**Drosophila melanogaster Gad1, Glutamate decarboxylase**

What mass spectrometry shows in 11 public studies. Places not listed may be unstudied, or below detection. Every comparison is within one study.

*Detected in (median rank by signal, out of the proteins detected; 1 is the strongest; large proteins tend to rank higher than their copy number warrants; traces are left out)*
* head: rank 150 of 4600 (4 studies, 100 to 240)
* whole body: rank 700 of 3100 (3 studies, 590 to 700)
* prepupa: rank 1700 of 6900 (1 study)
* flight muscle: rank 1200 of 2200 (1 study)
* larva: rank 2200 of 5100 (2 studies, 1500 to 2900)

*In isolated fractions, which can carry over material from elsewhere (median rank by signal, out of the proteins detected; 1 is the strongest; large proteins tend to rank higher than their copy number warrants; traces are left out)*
* brain, mitochondria: rank 40 of 2000 (1 study)

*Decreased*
* salm knockdown vs wild type — indirect flight muscles of adult Drosophila melanogaster — 1.8-fold (n=2)